Title: URI (Unconventional prefoldin RPB5 Interactor) homolog (uri-1), Caenorhabditis elegans [Q966M4]

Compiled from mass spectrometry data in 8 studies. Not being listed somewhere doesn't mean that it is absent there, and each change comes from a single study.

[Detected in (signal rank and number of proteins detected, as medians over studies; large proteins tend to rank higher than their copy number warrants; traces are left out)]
young adult [rank 1800 of 5400 (1 study)]
whole organism [rank 2500 of 5100 (3 studies, 1900 to 2900)]
whole animal [rank 2800 of 5500 (2 studies, 2400 to 3300)]
whole body [rank 3500 of 5100 (2 studies, 3400 to 3500)]

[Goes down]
adult day 12 vs adult day 2, both control RNAi — whole adult Caenorhabditis elegans worms fed E. coli HT115 — 2.1x (n=5)